Title: ZNF565 (Zinc finger protein 565), Homo sapiens

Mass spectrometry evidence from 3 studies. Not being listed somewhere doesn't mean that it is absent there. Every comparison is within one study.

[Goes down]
* CHIR99021 vs untreated, in concentrated conditioned medium of human bone marrow-derived multipotent stromal cells cultured in serum-free medium: 2.2x (n=4)
* IFN-gamma vs untreated, in concentrated conditioned medium of human bone marrow-derived multipotent stromal cells cultured in serum-free medium: 2.6x (n=4)
* CHIR99021 plus IFN-gamma vs untreated, in concentrated conditioned medium of human bone marrow-derived multipotent stromal cells cultured in serum-free medium: 2.1x (n=4)
* TBXT-inhibiting DARPin D4 vs control DARPin E3_5, both with IGFBP3 knockout, in human UM-Chor1 chordoma cells expressing Cas9: 2.5x (n=3)

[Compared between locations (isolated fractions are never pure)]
* nucleus vs cytosol, resting cells, in Homo sapiens CD4+ T cells: 3.1x higher (n=3)